**yfjC, Uncharacterized protein YfjC, Bacillus subtilis [O31556]**

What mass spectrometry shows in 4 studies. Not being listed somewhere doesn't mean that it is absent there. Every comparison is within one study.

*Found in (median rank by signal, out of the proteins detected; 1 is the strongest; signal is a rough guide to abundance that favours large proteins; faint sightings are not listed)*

* spores and germinating cells: #730 of 1500 (1 study)
* pellicle biofilm: #1100 of 2500 (1 study)
* spores: #900 of 1300 (1 study)
* cultured cells: #1100 of 1600 (1 study)

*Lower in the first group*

* Bacillus subtilis PY79 wild-type cells; 3% ethanol (60 min) vs untreated: 1.7x (n=3)
* Bacillus subtilis PY79 cells with stop codons in rsbRA and rsbS and deletion of other stressosome components; 3% ethanol (60 min) vs untreated, in rsbRA/rsbS stop-codon strain: 1.5x (n=3)